# Whole-cell proteome of the Trichoplusia ni High Five insect cell line (1 to 388 of 4665)

High Five cells come from the cabbage looper moth, Trichoplusia ni, and are widely used with baculovirus vectors to produce recombinant proteins. Whole-cell lysates of the cultured cells were digested and fractionated at high pH to measure the proteome deeply. Proteins were identified against gene models predicted from a newly assembled High Five genome, so many carry provisional locus names.

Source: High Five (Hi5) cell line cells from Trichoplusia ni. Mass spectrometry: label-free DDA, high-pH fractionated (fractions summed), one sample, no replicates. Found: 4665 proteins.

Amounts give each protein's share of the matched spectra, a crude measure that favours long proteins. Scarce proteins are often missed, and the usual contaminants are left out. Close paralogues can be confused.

rank	gene	protein	abundance (%)
1	LOC113496266	Heat shock protein 83	0.58
2	LOC113503197	14-3-3 protein epsilon	0.39
3	LOC113494614	Spectrin alpha chain isoform X1	0.33
4	LOC113497263	glutathione transferase	0.31
5	LOC113505410	Translation elongation factor 2-like	0.3
6	LOC113494423	Protein 4.1 homolog isoform X1	0.29
7	LOC113503680	Heat shock protein 60	0.29
8	LOC113501302	Moesin/ezrin/radixin homolog 1	0.27
9	LOC113498344	Fatty acid synthase	0.26
10	LOC113502498	glutamate synthase (NADH)	0.26
11	LOC113497210	Nesprin-1-like isoform X1	0.25
12	LOC113506412	ATP synthase subunit beta	0.25
13	LOC113507246	Spectrin beta chain, non-erythrocytic 1 isoform X1	0.24
14	LOC113494618	Endoplasmic reticulum chaperone BIP	0.24
15	LOC113499982	Talin-1 isoform X1	0.22
16	LOC113503013	Asparagine--tRNA ligase, cytoplasmic	0.22
17	LOC113505692	Heat shock 70 kDa protein cognate 5	0.22
18	LOC113503333	T-complex protein 1 subunit gamma	0.21
19	LOC113496116	H(+)-transporting two-sector ATPase	0.21
20	LOC113503403	Dynein heavy chain, cytoplasmic	0.2
21	LOC113493519	Fatty acid-binding protein, muscle	0.2
22	LOC113495640	Eukaryotic translation initiation factor 4 gamma 3 isoform X1	0.2
23	LOC113500627	Peptidyl-prolyl cis-trans isomerase	0.2
24	LOC113508986	60S ribosomal protein L4	0.19
25	LOC113495973	Sortilin-related receptor	0.19
26	LOC113498448	Bifunctional glutamate/proline--tRNA ligase	0.19
27	LOC113506981	Vigilin-like	0.18
28	LOC113501645	arginine kinase	0.18
29	LOC113492956	60S acidic ribosomal protein P0	0.18
30	LOC113508064	Hypoxia up-regulated protein 1	0.17
31	LOC113494126	Uncharacterized protein LOC113494126 isoform X1	0.17
32	LOC113499721	transketolase	0.16
33	LOC113508363	T-complex protein 1 subunit beta	0.16
34	LOC113508321	97 kDa heat shock protein isoform X1	0.16
35	LOC113505697	ATP-citrate synthase	0.16
36	LOC113493456	Eukaryotic initiation factor 4A	0.16
37	LOC113502218	Perilipin-4-like isoform X1	0.15
38	LOC113495374	40S ribosomal protein S4	0.15
39	LOC113502816	Large ribosomal subunit protein P2	0.15
40	LOC113499004	Enolase	0.15
41	LOC113493123	Translationally-controlled tumor protein homolog	0.15
42	LOC113507248	T-complex protein 1 subunit eta	0.15
43	LOC113504608	Kinesin-like protein	0.14
44	LOC113494044	Insulin-like growth factor 2 mRNA-binding protein 1 isoform X1	0.14
45	LOC113501820	E1 ubiquitin-activating enzyme	0.14
46	LOC113498903	Acetyl-CoA carboxylase isoform X1	0.14
47	LOC113492912	Large ribosomal subunit protein P1	0.14
48	LOC113494725	Aconitate hydratase, mitochondrial	0.14
49	LOC113509001	Glyceraldehyde-3-phosphate dehydrogenase	0.14
50	LOC113501048	Protein disulfide-isomerase	0.14
51	LOC113508037	Protein lava lamp-like	0.14
52	LOC113498305	T-complex protein 1 subunit theta	0.13
53	LOC113506484	Endoplasmin	0.13
54	LOC113495459	2-oxoglutarate dehydrogenase, mitochondrial	0.13
55	LOC113507592	Thioredoxin	0.13
56	LOC113504925	RNA-binding protein 4.1-like isoform X1	0.12
57	LOC113492729	UDP-glucose:glycoprotein glucosyltransferase	0.12
58	LOC113492881	40S ribosomal protein S8	0.12
59	LOC113494681	Vacuolar proton pump subunit B	0.12
60	LOC113496326	T-complex protein 1 subunit zeta	0.12
61	LOC113497453	Stress-induced-phosphoprotein 1	0.12
62	LOC113493795	Lon protease homolog, mitochondrial	0.11
63	LOC113501793	Protein disulfide-isomerase	0.11
64	LOC113499807	Aspartate--tRNA ligase, cytoplasmic	0.11
65	LOC113495042	Dipeptidyl peptidase 3	0.11
66	LOC113496222	Elongation factor 1-gamma	0.11
67	LOC113498000	Maternal protein tudor-like isoform X1	0.11
68	LOC113505800	Calmodulin isoform X1	0.11
69	LOC113493218	Fructose-bisphosphate aldolase	0.11
70	LOC113503429	Tyrosine--tRNA ligase	0.11
71	LOC113495447	Titin isoform X1	0.11
72	LOC113504558	Beta-galactosidase	0.11
73	LOC113506909	La protein homolog	0.11
74	LOC113493481	Small ribosomal subunit protein uS13	0.11
75	LOC113493698	Multifunctional fusion protein	0.11
76	LOC113496858	T-complex protein 1 subunit alpha	0.1
77	LOC113497831	Leucine-rich PPR motif-containing protein, mitochondrial	0.1
78	LOC113492734	E3 SUMO-protein ligase RanBP2-like	0.1
79	LOC113503902	Synaptic vesicle membrane protein VAT-1 homolog-like isoform X1	0.1
80	LOC113494610	Glycine--tRNA ligase	0.1
81	LOC113497028	60S ribosomal protein L13	0.1
82	LOC113498757	Staphylococcal nuclease domain-containing protein 1	0.099
83	LOC113504711	26S proteasome regulatory subunit 6A-B	0.099
84	LOC113493007	thioredoxin-dependent peroxiredoxin	0.099
85	LOC113507727	Vacuolar protein sorting-associated protein 13	0.098
86	LOC113498514	NFX1-type zinc finger-containing protein 1-like	0.098
87	LOC113507643	Elongation factor 1-beta'	0.098
88	LOC113506374	Ubiquitin-ribosomal protein eS31 fusion protein	0.098
89	LOC113496382	Saccharopine dehydrogenase-like oxidoreductase	0.097
90	LOC113497222	Piwi-like protein Siwi	0.097
91	LOC113495992	Malate dehydrogenase	0.097
92	LOC113501557	Alanine--tRNA ligase	0.095
93	LOC113508566	Reticulocalbin-3	0.095
94	LOC113494680	Protein phosphatase PP2A regulatory subunit A	0.094
95	LOC113501762	Atlastin-like isoform X1	0.094
96	LOC113496656	Large ribosomal subunit protein eL14	0.093
97	LOC113493348	RNA-binding protein squid isoform X1	0.091
98	LOC113504156	Nascent polypeptide-associated complex subunit alpha	0.09
99	LOC113501061	Uncharacterized protein C05D11.1-like	0.09
100	LOC113499683	Annexin	0.089
101	LOC113506956	60S ribosomal protein L3	0.089
102	LOC113496212	26S proteasome regulatory subunit 6B	0.089
103	LOC113500921	Retinal dehydrogenase 1-like	0.088
104	LOC113492726	Glutamate--cysteine ligase	0.087
105	LOC113501681	Electron transfer flavoprotein subunit alpha	0.087
106	LOC113502506	threonine--tRNA ligase	0.087
107	LOC113491923	Valine--tRNA ligase	0.086
108	LOC113500974	Very long-chain specific acyl-CoA dehydrogenase, mitochondrial	0.086
109	LOC113502194	Adenylyl cyclase-associated protein	0.086
110	LOC113499837	ATP-binding cassette sub-family F member 2	0.084
111	LOC113504089	Presequence protease, mitochondrial	0.084
112	LOC113493455	Profilin	0.084
113	LOC113494826	26S proteasome regulatory subunit 10B	0.083
114	LOC113508241	Heat shock protein 75 kDa, mitochondrial	0.083
115	LOC113493407	DNA replication licensing factor MCM3	0.083
116	LOC113491725	Calcium-transporting ATPase	0.082
117	LOC113494922	Nuclear migration protein nudC	0.081
118	LOC113502691	Kinesin-related protein 4-like	0.081
119	LOC113493012	Large ribosomal subunit protein eL33	0.08
120	LOC113497680	Protein argonaute-2-like	0.08
121	LOC113495827	Nucleoprotein TPR	0.08
122	LOC113492527	Dynamin	0.08
123	LOC113504457	Obg-like ATPase 1	0.079
124	LOC113505801	25S rRNA (Cytosine-C(5))-methyltransferase nop2	0.079
125	LOC113497652	Alpha-1,4 glucan phosphorylase	0.078
126	LOC113493187	Aspartate aminotransferase	0.078
127	LOC113500574	Phosphoserine aminotransferase	0.078
128	LOC113496677	Ankyrin repeat domain-containing protein 17 isoform X1	0.077
129	LOC113505102	Glucosidase II subunit alpha	0.077
130	LOC113497190	NPC intracellular cholesterol transporter 1 isoform X1	0.077
131	LOC113507344	Histone H1C-like	0.077
132	LOC113500928	S-adenosylmethionine synthase	0.076
133	LOC113492714	Extended synaptotagmin-2-A isoform X1	0.076
134	LOC113500423	Pyruvate kinase	0.076
135	LOC113498267	60S ribosomal protein L18a	0.075
136	LOC113505787	Ribosomal protein L15	0.074
137	LOC113499725	EH domain-containing protein 3	0.074
138	LOC113503390	Uncharacterized protein LOC113503390	0.074
139	LOC113493780	Isocitrate dehydrogenase	0.073
140	LOC113500459	Inorganic pyrophosphatase	0.073
141	LOC113499965	Laminin subunit gamma-1	0.073
142	LOC113498282	Plastin-3	0.072
143	LOC113502294	Calreticulin	0.071
144	LOC113505975	protein-serine/threonine phosphatase	0.071
145	LOC113496236	Probable methylmalonate-semialdehyde/malonate-semialdehyde dehydrogenase [acylating], mitochondrial	0.071
146	LOC113498195	DNA topoisomerase 2	0.07
147	LOC113496465	RNA helicase	0.07
148	LOC113503204	Phosphoglycerate mutase	0.069
149	LOC113492637	Antichymotrypsin-2-like isoform X1	0.069
150	LOC113504086	Coatomer subunit beta'	0.069
151	LOC113498447	Juvenile hormone esterase-like isoform X1	0.068
152	LOC113504794	AMP deaminase	0.068
153	LOC113507725	CTP synthase	0.068
154	LOC113497341	ABC-type glutathione-S-conjugate transporter	0.068
155	A0A7E5VP23	GRB10-interacting GYF protein 2-like	0.068
156	LOC113504094	Protein CDV3 homolog	0.068
157	LOC113503306	40S ribosomal protein S6	0.068
158	LOC113494141	tRNA (cytosine(34)-C(5))-methyltransferase	0.067
159	LOC113494236	Eukaryotic translation initiation factor 2 subunit 1	0.067
160	LOC113497171	RNA helicase	0.067
161	LOC113503659	phosphoglucomutase (alpha-D-glucose-1,6-bisphosphate-dependent)	0.067
162	LOC113492358	Dihydrolipoyllysine-residue succinyltransferase component of 2-oxoglutarate dehydrogenase complex, mitochondrial	0.066
163	LOC113503585	Ubiquilin-4	0.066
164	LOC113501210	Collagen alpha-1(IV) chain	0.066
165	LOC113507738	dihydrolipoyllysine-residue acetyltransferase	0.066
166	LOC113495760	Catalase	0.065
167	LOC113504836	Ribosome-binding protein 1-like isoform X1	0.065
168	LOC113506023	Putative rRNA methyltransferase	0.065
169	LOC113504396	Endoplasmic reticulum resident protein 44 isoform X2	0.065
170	LOC113500261	Regucalcin	0.065
171	LOC113497872	Vinculin	0.065
172	LOC113508433	dynamin GTPase	0.064
173	LOC113503573	aldehyde dehydrogenase (NAD(+))	0.064
174	LOC113505054	Heterogeneous nuclear ribonucleoprotein U-like protein 1	0.064
175	LOC113501211	Collagen alpha-1(IV) chain	0.064
176	LOC113497820	Probable arginine--tRNA ligase, cytoplasmic	0.064
177	LOC113503154	V-type proton ATPase subunit C	0.063
178	LOC113493058	Transcription elongation factor SPT5	0.063
179	LOC113501033	Elongation factor G, mitochondrial	0.063
180	LOC113503104	Large ribosomal subunit protein eL6	0.063
181	LOC113499397	V-type proton ATPase subunit E	0.063
182	LOC113496729	Fragile X mental retardation syndrome-related protein 1	0.063
183	LOC113493562	Multidrug resistance-associated protein 4-like	0.063
184	LOC113503740	Eukaryotic translation initiation factor 4B	0.063
185	LOC113507179	Hemolin	0.062
186	LOC113500999	RNA helicase	0.062
187	LOC113495805	Transcriptional regulator ATRX homolog isoform X1	0.062
188	LOC113494316	Glucose-6-phosphate isomerase	0.062
189	LOC113507272	Gem-associated protein 5-like	0.061
190	LOC113505811	Superoxide dismutase	0.061
191	LOC113495376	Glycogen debranching enzyme	0.061
192	LOC113492544	Nucleoside diphosphate kinase	0.061
193	LOC113492215	Myosin heavy chain, non-muscle isoform X1	0.061
194	LOC113504874	Leukotriene A-4 hydrolase isoform X1	0.06
195	LOC113503285	Zinc finger RNA-binding protein isoform X1	0.06
196	LOC113499222	Src substrate cortactin isoform X1	0.06
197	LOC113508797	Acyl-coenzyme A oxidase	0.059
198	LOC113492473	type I protein arginine methyltransferase	0.059
199	LOC113501391	Dystroglycan 1	0.059
200	LOC113504717	protein-serine/threonine phosphatase	0.059
201	LOC113508695	Microtubule-associated protein 1A-like	0.059
202	LOC113504856	Adenylosuccinate synthetase	0.059
203	LOC113494305	Glutathione synthetase	0.058
204	LOC113496314	Probable elongation factor 1-delta isoform X1	0.058
205	LOC113497353	Sterol carrier protein 2	0.058
206	LOC113508531	Rab proteins geranylgeranyltransferase component A	0.058
207	LOC113497879	Ankyrin-1-like isoform X1	0.058
208	LOC113500369	Small ribosomal subunit protein uS9	0.057
209	LOC113493393	Uncharacterized protein LOC113493393	0.057
210	LOC113495703	Prohibitin	0.057
211	LOC113494674	Uncharacterized protein LOC113494674	0.057
212	LOC113504913	Uncharacterized protein LOC113504913	0.057
213	LOC113508311	RNA helicase	0.057
214	LOC113505432	RNA helicase	0.056
215	LOC113500354	CLIP-associating protein isoform X1	0.056
216	LOC113495595	Uncharacterized protein LOC113495595 isoform X1	0.056
217	LOC113497318	Chloride intracellular channel exc-4-like isoform X1	0.056
218	LOC113508291	Succinate dehydrogenase assembly factor 2, mitochondrial	0.056
219	LOC113500918	Glycerol-3-phosphate dehydrogenase	0.055
220	LOC113492109	Lethal(2) giant larvae protein isoform X1	0.055
221	LOC113495020	Large ribosomal subunit protein eL22	0.055
222	LOC113504678	EIF-2-alpha kinase activator GCN1	0.055
223	LOC113502124	Hemolin	0.055
224	LOC113491646	Cytoplasmic aconitate hydratase	0.054
225	LOC113497793	Hrp65 protein-like	0.054
226	LOC113508673	La-related protein 1-like	0.054
227	LOC113500549	Cell division cycle and apoptosis regulator protein 1-like	0.054
228	LOC113498438	Replication protein A subunit	0.054
229	LOC113508534	leucine--tRNA ligase	0.054
230	LOC113494548	Kynurenine--oxoglutarate transaminase 3 isoform X1	0.053
231	LOC113504072	G-protein-signaling modulator 2	0.053
232	LOC113503845	Kinesin light chain	0.053
233	LOC113497953	Cytosolic purine 5'-nucleotidase isoform X1	0.053
234	LOC113507560	Peptidyl-prolyl cis-trans isomerase	0.053
235	LOC113498012	Brefeldin A-inhibited guanine nucleotide-exchange protein 1-like isoform X1	0.052
236	LOC113497019	Ubiquitin carboxyl-terminal hydrolase	0.052
237	LOC113504280	Nucleolar GTP-binding protein 1	0.052
238	LOC113492886	Maternal protein pumilio isoform X1	0.052
239	LOC113505029	RNA helicase	0.052
240	LOC113495770	Failed axon connections	0.052
241	Fer1HCH	Ferritin heavy chain	0.052
242	LOC113507252	Centromere-associated protein E-like isoform X1	0.052
243	LOC113495072	Proteasome-associated protein ECM29 homolog	0.052
244	LOC113496801	Protein lap4 isoform X1	0.051
245	LOC113492630	Malic enzyme	0.051
246	LOC113499301	Small glutamine-rich tetratricopeptide repeat-containing protein alpha-like	0.051
247	LOC113501723	Ubiquitin carboxyl-terminal hydrolase	0.051
248	LOC113493061	long-chain-fatty-acid--CoA ligase	0.051
249	LOC113507075	Galectin	0.051
250	LOC113505311	Activator of 90 kDa heat shock protein ATPase homolog 1	0.051
251	LOC113493418	Splicing factor 3A subunit 1	0.051
252	LOC113498045	Phosphotriesterase-related protein	0.051
253	LOC113502968	Septin	0.05
254	LOC113493488	Trifunctional enzyme subunit alpha, mitochondrial	0.05
255	LOC113502214	RNA helicase	0.05
256	LOC113507884	Medium-chain specific acyl-CoA dehydrogenase, mitochondrial	0.05
257	LOC113503180	Nardilysin-like isoform X1	0.05
258	LOC113499871	Kinesin-like protein KIF20B isoform X1	0.05
259	LOC113495045	RuvB-like helicase	0.05
260	LOC113496395	vesicle-fusing ATPase	0.049
261	LOC113505088	rRNA 2'-O-methyltransferase fibrillarin	0.049
262	LOC113495603	fumarate hydratase	0.049
263	LOC113505738	Neurofilament heavy polypeptide-like isoform X1	0.049
264	LOC113501436	V-type proton ATPase subunit a	0.049
265	LOC113498313	Proteasome subunit alpha type	0.049
266	LOC113507638	NADH-ubiquinone oxidoreductase 75 kDa subunit, mitochondrial	0.049
267	LOC113501687	Protein krasavietz	0.049
268	LOC113500159	Protein ERGIC-53	0.049
269	LOC113495489	Dedicator of cytokinesis protein 1 isoform X1	0.049
270	LOC113494061	Protein transport protein sec16	0.049
271	LOC113504793	5'-3' exoribonuclease	0.049
272	LOC113508254	Eukaryotic translation initiation factor 3 subunit M	0.049
273	LOC113497828	Pulmonary surfactant-associated protein B	0.048
274	LOC113492764	Eukaryotic translation initiation factor 2A	0.048
275	LOC113493425	Luciferin 4-monooxygenase-like	0.048
276	LOC113496854	Ras-related protein Rab-11A	0.048
277	LOC113494314	GMP reductase	0.048
278	LOC113502610	Constitutive coactivator of PPAR-gamma-like protein 1 isoform X1	0.048
279	LOC113496778	protein disulfide-isomerase	0.048
280	LOC113501015	DnaJ homolog subfamily A member 2-like	0.048
281	LOC113504438	Isocitrate dehydrogenase	0.048
282	LOC113507644	Ubiquitin conjugation factor E4 B	0.048
283	LOC113494477	Eukaryotic translation initiation factor 3 subunit I	0.047
284	LOC113494037	Vesicle-associated membrane protein/synaptobrevin-binding protein isoform X1	0.047
285	LOC113501989	Annexin	0.047
286	LOC113499552	Uncharacterized protein LOC113499552	0.047
287	LOC113491685	Glyoxalase domain-containing protein 4	0.047
288	LOC113501340	ubiquitinyl hydrolase 1	0.047
289	LOC113494396	Protein strawberry notch isoform X1	0.047
290	LOC113501099	Pyrimidodiazepine synthase-like	0.047
291	LOC113496074	Serine protease K12H4.7	0.047
292	LOC113498483	Uncharacterized protein LOC113498483 isoform X1	0.047
293	LOC113496135	LIM domain and actin-binding protein 1 isoform X1	0.047
294	LOC113493521	26S proteasome non-ATPase regulatory subunit 6	0.047
295	LOC113492949	Glutaredoxin-2, mitochondrial	0.047
296	LOC113504993	Metastasis-associated protein MTA3	0.047
297	LOC113499844	Pyruvate dehydrogenase E1 component subunit alpha	0.047
298	LOC113500035	RNA cytidine acetyltransferase	0.046
299	LOC113493526	Succinate--CoA ligase	0.046
300	LOC113495979	Prefoldin subunit 1	0.046
301	LOC113492352	H/ACA ribonucleoprotein complex subunit 4-like	0.046
302	LOC113495619	1-Cys peroxiredoxin	0.046
303	LOC113491873	Serine hydroxymethyltransferase	0.046
304	LOC113497977	Aminoacyl tRNA synthase complex-interacting multifunctional protein 1	0.046
305	LOC113500912	Bifunctional purine biosynthesis protein ATIC	0.046
306	LOC113494929	Coiled-coil domain-containing protein 6 isoform X1	0.046
307	LOC113502382	Pre-rRNA-processing protein TSR1 homolog	0.046
308	LOC113502235	Eukaryotic translation initiation factor 3 subunit E	0.046
309	LOC113495048	Poly [ADP-ribose] polymerase	0.046
310	LOC113503341	Tropomyosin-2 isoform X4	0.045
311	LOC113492460	DNA damage-binding protein 1	0.045
312	LOC113505041	1-phosphatidylinositol 4,5-bisphosphate phosphodiesterase gamma	0.045
313	LOC113501382	Nodal modulator 3	0.045
314	LOC113498622	Protein yellow	0.045
315	LOC113502953	ATP-dependent RNA helicase	0.045
316	LOC113496076	Citrate synthase	0.045
317	LOC113504311	Peroxisomal multifunctional enzyme type 2	0.045
318	LOC113508582	Large ribosomal subunit protein uL15	0.045
319	LOC113507722	Ice-structuring glycoprotein-like isoform X1	0.044
320	LOC113500466	Myosin heavy chain 95F isoform X1	0.044
321	LOC113505135	Uncharacterized protein LOC113505135	0.044
322	LOC113497121	Ribonucleoside-diphosphate reductase	0.044
323	LOC113493950	Nucleobindin-2 isoform X1	0.044
324	LOC113498054	ATP synthase subunit d, mitochondrial	0.044
325	LOC113496584	Regulatory protein zeste	0.044
326	LOC113499105	F-actin-capping protein subunit beta	0.044
327	LOC113508184	Coiled-coil and C2 domain-containing protein 1-like isoform X1	0.044
328	LOC113493388	peptidylprolyl isomerase	0.043
329	LOC113499703	ATP-dependent RNA helicase DHX30-like	0.043
330	LOC113491648	Ran GTPase-activating protein 1 isoform X1	0.043
331	LOC113499368	Tight junction protein ZO-1-like isoform X1	0.043
332	LOC113508942	Uncharacterized protein LOC113508942 isoform X1	0.043
333	LOC113506133	Nuclear pore complex protein Nup153	0.043
334	LOC113500422	Tropomodulin-1 isoform X1	0.043
335	LOC113492689	Golgin subfamily A member 4-like isoform X1	0.043
336	LOC113498031	oligopeptidase A	0.043
337	LOC113501996	Tripeptidyl-peptidase 2	0.043
338	LOC113496381	phenylalanine--tRNA ligase	0.043
339	LOC113496067	Uncharacterized protein LOC113496067	0.043
340	LOC113502879	N-terminal acetyltransferase B complex subunit MDM20 homolog	0.043
341	LOC113494779	Transgelin	0.043
342	LOC113498289	Calcium-transporting ATPase	0.043
343	LOC113508384	Probable glutamine--tRNA ligase	0.042
344	LOC113508679	Uncharacterized protein LOC113508679	0.042
345	LOC113492859	importin-5-like	0.042
346	LOC113502864	Bleomycin hydrolase	0.042
347	LOC113507614	Phosphatidylinositol 4-phosphate 3-kinase C2 domain-containing subunit alpha isoform X1	0.042
348	LOC113508450	histidine--tRNA ligase	0.042
349	LOC113508324	Transaldolase	0.042
350	LOC113508972	Xaa-Pro aminopeptidase ApepP isoform X1	0.042
351	LOC113497588	Drebrin-like protein	0.042
352	LOC113497270	STI1 domain-containing protein	0.042
353	LOC113496410	Cytochrome b-c1 complex subunit 2, mitochondrial-like	0.042
354	LOC113500872	Protein DIS3 homolog	0.042
355	LOC113496524	Pyruvate dehydrogenase E1 component subunit beta	0.042
356	LOC113505954	Uncharacterized protein LOC113505954	0.041
357	LOC113502690	Phosphoribosylformylglycinamidine synthase	0.041
358	LOC113508859	Superoxide dismutase	0.041
359	LOC113508887	1,4-alpha-glucan branching enzyme	0.041
360	LOC113508098	Phosphomannomutase	0.041
361	LOC113496464	Septin-7 isoform X1	0.041
362	LOC113504522	GTP-binding protein 1	0.041
363	LOC113495583	Ecotropic viral integration site 5 ortholog isoform X1	0.041
364	LOC113501771	Actin-interacting protein 1	0.041
365	LOC113507949	DNA (cytosine-5)-methyltransferase	0.041
366	LOC113496681	Alpha-2-macroglobulin receptor-associated protein	0.041
367	LOC113505516	Insulin-degrading enzyme	0.041
368	LOC113503469	Isoleucine--tRNA ligase, cytoplasmic	0.041
369	LOC113499068	Trifunctional purine biosynthetic protein adenosine-3	0.04
370	LOC113495904	Ataxin-2-like protein	0.04
371	LOC113505125	Regulator of chromosome condensation-like	0.04
372	LOC113493048	GTP-binding protein 128up	0.04
373	LOC113501753	Proteasomal ubiquitin receptor ADRM1 homolog	0.04
374	LOC113502334	5'-3' exoribonuclease 1	0.04
375	LOC113492907	proteasome endopeptidase complex	0.04
376	LOC113494716	Protein polybromo-1-like isoform X1	0.04
377	LOC113505257	Centromere-associated protein E-like isoform X1	0.04
378	LOC113492664	Cytosolic non-specific dipeptidase	0.04
379	LOC113504890	Cystathionine beta-synthase	0.04
380	LOC113492515	ATP-dependent helicase brm	0.04
381	LOC113498043	Zinc finger CCCH domain-containing protein 15	0.04
382	LOC113495260	Asparagine synthetase [glutamine-hydrolyzing]	0.04
383	LOC113506144	Aminopeptidase W07G4.4	0.04
384	LOC113501529	Aminopeptidase	0.04
385	LOC113491704	Elongation factor Tu	0.04
386	LOC113493828	Ribose-phosphate pyrophosphokinase 2	0.04
387	LOC113497832	Malate dehydrogenase	0.04
388	LOC113504153	T-complex protein 1 subunit epsilon	0.04

Chaperones such as Hsp83, Hsp60, BiP and the chaperonin subunits sit near the top with translation factors and the spectrin, protein 4.1 and moesin membrane skeleton. Fatty acid synthase, acetyl-CoA carboxylase and ATP-citrate synthase also rank highly, pointing to active lipid synthesis in these cells. Because amounts are estimated from spectrum counts, very large proteins such as nesprin and dynein heavy chain tend to rank higher than their molar abundance would suggest.